## Rattus norvegicus Transmembrane protein 132E (Tmem132e)

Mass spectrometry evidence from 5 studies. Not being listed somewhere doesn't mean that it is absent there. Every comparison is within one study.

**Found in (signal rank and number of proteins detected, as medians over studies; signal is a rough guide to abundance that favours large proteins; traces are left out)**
* PC12 cells | rank 2500 of 3900 (1 study)
* cultured neuronal cells | rank 3800 of 6300 (1 study)
* frontal cortex | rank 4300 of 6700 (1 study)
* neurointermediate lobe of pituitary | rank 4800 of 7400 (2 studies, 4700 to 4800)

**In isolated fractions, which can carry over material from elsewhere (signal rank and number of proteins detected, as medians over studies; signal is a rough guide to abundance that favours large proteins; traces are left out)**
* cultured neuronal cells, culture medium | rank 520 of 2900 (1 study)